Rhoq (Rho-related GTP-binding protein RhoQ) in Rattus norvegicus

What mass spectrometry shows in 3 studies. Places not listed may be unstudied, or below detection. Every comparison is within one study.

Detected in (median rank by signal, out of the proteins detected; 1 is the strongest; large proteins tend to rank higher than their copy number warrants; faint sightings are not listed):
* PC12 cells [rank 1200 of 3600 (1 study)]
* spinal cord [rank 3800 of 7100 (1 study)]

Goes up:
* angiotumoroids of primary rat breast tumor cells co-cultured with adipose-derived microvascular fragments in low-attachment culture vs spheroids of rat adipose-derived microvascular fragments grown in low-attachment culture; angiotumoroid (tumor cells plus microvascular fragments) vs microvascular fragment spheroid: 3.2× (n=4)